Title: RENBP, N-acylglucosamine 2-epimerase, Equus caballus [F7B0V7]

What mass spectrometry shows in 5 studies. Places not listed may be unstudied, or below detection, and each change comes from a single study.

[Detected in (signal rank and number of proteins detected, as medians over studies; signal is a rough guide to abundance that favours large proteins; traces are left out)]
- synovial fluid — no. 460 of 670 (1 study)
- endometrium — no. 870 of 2000 (1 study)
- left atrium — no. 1500 of 2800 (2 studies, 1200 to 1800)
- myofibroblasts — no. 1800 of 3200 (1 study)
- left ventricle — no. 1700 of 2700 (1 study)
- right atrium — no. 1900 of 3000 (1 study)